Canis lupus AP2A1 – AP-2 complex subunit alpha [A0A8C0LU67]

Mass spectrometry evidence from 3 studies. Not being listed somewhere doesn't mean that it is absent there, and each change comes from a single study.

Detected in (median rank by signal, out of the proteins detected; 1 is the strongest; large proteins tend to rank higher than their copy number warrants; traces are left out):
• endothelial colony-forming cells; rank 480 of 7200 (1 study)
• mammary tumor; rank 290 of 2000 (1 study)

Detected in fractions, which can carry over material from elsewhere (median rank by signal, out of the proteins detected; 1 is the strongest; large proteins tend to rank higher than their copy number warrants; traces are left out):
• dog uterine stromal cells, extracellular vesicles; rank 480 of 2200 (1 study)